Title: 26S proteasome non-ATPase regulatory subunit 7 (Psmd7), Cricetulus griseus

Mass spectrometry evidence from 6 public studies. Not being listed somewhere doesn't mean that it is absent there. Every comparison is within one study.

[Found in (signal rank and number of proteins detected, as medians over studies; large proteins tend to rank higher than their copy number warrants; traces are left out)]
  CHO-K1 cells	no. 360 of 3000 (5 studies, 100 to 560)
  CHO cells	no. 230 of 1100 (1 study)
  CHO-K1GS cells	no. 1100 of 4700 (1 study)

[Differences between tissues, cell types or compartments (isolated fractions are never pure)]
  small extracellular vesicles vs soluble host cell protein, late death phase, in Cricetulus griseus CHO-K1 cells: quantified only in EV late death (n=2)